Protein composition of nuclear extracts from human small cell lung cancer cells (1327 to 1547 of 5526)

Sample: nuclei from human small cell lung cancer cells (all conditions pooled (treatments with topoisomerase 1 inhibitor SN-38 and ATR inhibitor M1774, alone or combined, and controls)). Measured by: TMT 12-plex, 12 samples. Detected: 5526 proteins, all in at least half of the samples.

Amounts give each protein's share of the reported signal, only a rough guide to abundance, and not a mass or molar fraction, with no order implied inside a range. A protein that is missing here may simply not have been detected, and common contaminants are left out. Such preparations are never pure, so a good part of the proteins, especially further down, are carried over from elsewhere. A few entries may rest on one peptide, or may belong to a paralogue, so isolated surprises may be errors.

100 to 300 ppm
AAAS | usual location: nucleus and nuclear pore complex
AARS2 | usual location: mitochondrion
ABT1 | usual location: nucleus and nucleolus
ADSS2 | usual location: cytoplasm and mitochondrion
ALKBH5 | usual location: nucleus
ANK2 | usual location: cytoplasm and cytoskeleton
APOBEC3B | usual location: nucleus
ARCN1 | usual location: cytoplasm and Golgi
ARF5 | usual location: Golgi and cytoplasm
ARFGAP2 | usual location: cytoplasm and Golgi
ARID4B | usual location: nucleus and cytoplasm
ARL6IP5 | usual location: endoplasmic reticulum and cell membrane
ATP1B1 | usual location: cell membrane and apical cell membrane
ATP5PB | usual location: mitochondrion
ATP6V1H | usual location: cytoplasmic vesicle and clathrin-coated vesicle membrane
BCOR | usual location: nucleus
BEND3 | usual location: nucleus and nucleolus
BRD3 | usual location: nucleus and chromosome
CAP1 | usual location: cell membrane
CBR1 | usual location: cytoplasm
CCDC86 | usual location: nucleus and chromosome
CD2BP2 | usual location: cytoplasm and nucleus
CD47 | usual location: cell membrane
CDC16 | usual location: cytoplasm and cytoskeleton
CDKN2AIP | usual location: nucleus and nucleoplasm
CDV3 | usual location: cytoplasm
CFAP20 | usual location: nucleus and cytoplasm
CHD2 | usual location: nucleus
CHD3 | usual location: nucleus and pml body
CHMP5 | usual location: cytoplasm and cytosol
CKAP2 | usual location: cytoplasm and cytoskeleton
CLTA | usual location: cytoplasmic vesicle membrane and membrane
CNN3
COIL | usual location: nucleus and cajal body
COQ8A | usual location: mitochondrion
CRIP2
CRK | usual location: cytoplasm and cell membrane
CSRP1 | usual location: nucleus
CSRP2 | usual location: nucleus
CTBP2 | usual location: nucleus and synapse
CTR9 | usual location: nucleus
CWC27 | usual location: nucleus
CYB5A | usual location: endoplasmic reticulum and microsome membrane
CYB5R1 | usual location: membrane
CYB5R3 | usual location: endoplasmic reticulum and mitochondrion
CYFIP1 | usual location: cytoplasm and perinuclear region
DAP3 | usual location: mitochondrion
DBT | usual location: mitochondrion
DDX50 | usual location: nucleus and nucleolus
DDX51 | usual location: nucleus and nucleolus
DDX6 | usual location: cytoplasm and p-body
DHTKD1 | usual location: mitochondrion
DHX37 | usual location: nucleus and nucleolus
DLX1 | usual location: nucleus
DNAJC13 | usual location: early endosome and early endosome membrane
DNAJC2 | usual location: nucleus and cytoplasm
DYNC1LI2 | usual location: cytoplasm and cytoskeleton
ECI1 | usual location: mitochondrion
EED | usual location: nucleus and chromosome
EHD4 | usual location: early endosome membrane and recycling endosome membrane
EIF1 | usual location: cytoplasm
EIF2AK2 | usual location: cytoplasm and nucleus
EIF2S3 | usual location: cytoplasm and cytosol
EIF3B | usual location: cytoplasm and stress granule
EP400 | usual location: nucleus
ERLIN2 | usual location: endoplasmic reticulum
EXOC2 | usual location: midbody and midbody ring
EXOC7 | usual location: cytoplasm and cytosol
FAHD1 | usual location: mitochondrion and cytoplasm
FAM107B
FOXK1 | usual location: nucleus and cytoplasm
FYTTD1 | usual location: nucleus and nucleoplasm
GADD45GIP1 | usual location: mitochondrion and nucleus
GGCT
GLO1
GMDS
GOLGA3 | usual location: cytoplasm and Golgi
GPKOW | usual location: nucleus
GRHPR
GRPEL1 | usual location: mitochondrion
GSK3B | usual location: cytoplasm and nucleus
GSTM3 | usual location: cytoplasm
H2AC21 | usual location: nucleus and chromosome
HAUS1 | usual location: cytoplasm and cytoskeleton
HDGFL2 | usual location: nucleus and cytoplasm
HINT2 | usual location: mitochondrion
HIP1 | usual location: cytoplasm and nucleus
HMGN3 | usual location: nucleus
IGFBP5 | usual location: secreted and cytoplasm
ILK | usual location: cell junction and focal adhesion
INTS7 | usual location: nucleus and chromosome
ISY1 | usual location: nucleus
ITGB1 | usual location: cell membrane and cell projection
IWS1 | usual location: nucleus
KAT7 | usual location: nucleus and chromosome
KIF2C | usual location: cytoplasm and cytoskeleton
KMT2A | usual location: nucleus
KNOP1 | usual location: nucleus and nucleolus
KPNA1 | usual location: cytoplasm and nucleus
KPNA4 | usual location: cytoplasm and nucleus
LASP1 | usual location: cytoplasm and cell cortex
LMAN2 | usual location: endoplasmic reticulum and Golgi
LRRC40
LSM2 | usual location: nucleus
MAP1S | usual location: nucleus and cytoplasm
MAPK4 | usual location: cytoplasm and nucleus
MED1 | usual location: nucleus
METAP2 | usual location: cytoplasm
MORF4L2 | usual location: nucleus
MPHOSPH10 | usual location: nucleus and nucleolus
MRPL2 | usual location: mitochondrion
MRPL39 | usual location: mitochondrion
MTDH | usual location: endoplasmic reticulum and nucleus
MYO1B
NARS2 | usual location: mitochondrion
NCBP2 | usual location: nucleus and cytoplasm
NCKAP1L | usual location: cell membrane and cytoplasm
NEDD8 | usual location: nucleus
NFYA | usual location: nucleus
NOC4L | usual location: nucleus and nucleolus
NOL4 | usual location: nucleus and nucleolus
NSA2 | usual location: nucleus and nucleolus
NSUN5 | usual location: nucleus and nucleolus
NUP62 | usual location: nucleus and nuclear pore complex
PACSIN2 | usual location: cytoplasm and cytoskeleton
PAK2 | usual location: cytoplasm and nucleus
PAWR | usual location: cytoplasm and nucleus
PCCB | usual location: mitochondrion
PCM1 | usual location: cytoplasm and cytoskeleton
PDHX | usual location: mitochondrion
PDK1 | usual location: mitochondrion
PGAM5 | usual location: mitochondrion
PGM1 | usual location: cytoplasm
PKP2 | usual location: nucleus and cell junction
PKP3 | usual location: nucleus and cell junction
POLR1C | usual location: nucleus and nucleolus
POLR2E | usual location: nucleus and nucleolus
POLR2H | usual location: nucleus and nucleolus
POU2F1 | usual location: nucleus
PPHLN1 | usual location: nucleus and cytoplasm
PPIG | usual location: nucleus
PRC1 | usual location: nucleus and cytoplasm
PRPF31 | usual location: nucleus and cajal body
PSMD13
PTGES3 | usual location: cytoplasm
PTPN11 | usual location: cytoplasm and nucleus
RAB10 | usual location: cytoplasmic vesicle membrane and Golgi
RAB11B | usual location: recycling endosome membrane and cytoplasmic vesicle
RAB6A | usual location: Golgi and cytoplasmic vesicle
RARS1 | usual location: cytoplasm and cytosol
RAVER1 | usual location: nucleus and cytoplasm
RBBP4 | usual location: nucleus and chromosome
RBM19 | usual location: nucleus and nucleolus
RBM22 | usual location: nucleus and cytoplasm
RBPJ | usual location: nucleus and cytoplasm
RCL1 | usual location: nucleus and nucleolus
RCOR2 | usual location: nucleus
RNH1 | usual location: cytoplasm and nucleus
RPA2 | usual location: nucleus and pml body
RPA3 | usual location: nucleus
RPF1 | usual location: nucleus and nucleolus
RPF2 | usual location: nucleus and nucleolus
RPL28 | usual location: cytoplasm
RPL35 | usual location: cytoplasm
RPS24 | usual location: cytoplasm and nucleus
RSRC2
SARS2 | usual location: mitochondrion
SCAF8 | usual location: nucleus
SCARB2 | usual location: lysosome
SDF4 | usual location: Golgi and cytoplasm
SEC13 | usual location: cytoplasmic vesicle and copii-coated vesicle membrane
SEPTIN5 | usual location: cytoplasm and cytoskeleton
SF3B4 | usual location: nucleus
SFSWAP | usual location: nucleus
SH3GL2 | usual location: cytoplasm and membrane
SKIC8 | usual location: nucleus and cytoplasm
SLC16A1 | usual location: cell membrane and basolateral cell membrane
SLC25A22 | usual location: mitochondrion
SMAP
SMNDC1 | usual location: nucleus and cajal body
SNRNP40 | usual location: nucleus
SNRPA | usual location: nucleus
SNU13 | usual location: nucleus and nucleolus
SOD1 | usual location: cytoplasm and nucleus
SOD2 | usual location: mitochondrion
SOX2 | usual location: nucleus and cytoplasm
SRI | usual location: cytoplasm and sarcoplasmic reticulum membrane
SRP19 | usual location: cytoplasm and nucleus
SRSF11 | usual location: nucleus
ST13 | usual location: cytoplasm
SUGP1 | usual location: nucleus
SUGT1 | usual location: cytoplasm and nucleus
SUPV3L1 | usual location: nucleus and mitochondrion
SURF6 | usual location: nucleus and nucleoplasm
TASOR | usual location: nucleus and chromosome
TCF20 | usual location: nucleus
TECR | usual location: endoplasmic reticulum
TERF2IP | usual location: nucleus and cytoplasm
TFCP2 | usual location: nucleus
THOC6 | usual location: nucleus
TJP2 | usual location: cell junction and adherens junction
TM9SF4 | usual location: membrane and Golgi
TMED2 | usual location: cytoplasmic vesicle membrane and cytoplasmic vesicle
TMEM209 | usual location: membrane and nucleus
TNPO3 | usual location: nucleus and cytoplasm
TOMM22 | usual location: mitochondrion
TOMM7 | usual location: mitochondrion
TXLNG | usual location: nucleus and cytoplasm
UQCC2 | usual location: mitochondrion
USP11 | usual location: nucleus and cytoplasm
UTP15 | usual location: nucleus and nucleolus
UTP6 | usual location: nucleus and nucleolus
WDR75 | usual location: nucleus and nucleolus
YTHDC1 | usual location: nucleus
YY1 | usual location: nucleus
ZC3HC1 | usual location: nucleus
ZMYM4
ZNF326 | usual location: nucleus
ZNF516 | usual location: nucleus
ZNF830 | usual location: nucleus and chromosome
ZW10 | usual location: cytoplasm and endoplasmic reticulum